# Equus caballus NEDD8 (Ubiquitin-like protein NEDD8)

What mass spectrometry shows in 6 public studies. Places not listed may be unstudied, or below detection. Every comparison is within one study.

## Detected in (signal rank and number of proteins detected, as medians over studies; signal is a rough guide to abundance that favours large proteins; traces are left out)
  right atrium | #880 of 3900 (2 studies, 410 to 1400)
  endometrium | #700 of 2000 (1 study)
  left atrium | #900 of 3100 (3 studies, 380 to 1200)
  left ventricle | #1000 of 3600 (2 studies, 380 to 1700)
  articular cartilage | #1000 of 3000 (1 study)
  superficial digital flexor tendon | #1400 of 4600 (1 study)
  right ventricle | #1600 of 4600 (1 study)
  deep digital flexor tendon | #1600 of 3900 (1 study)
  common digital extensor tendon | #1700 of 3800 (1 study)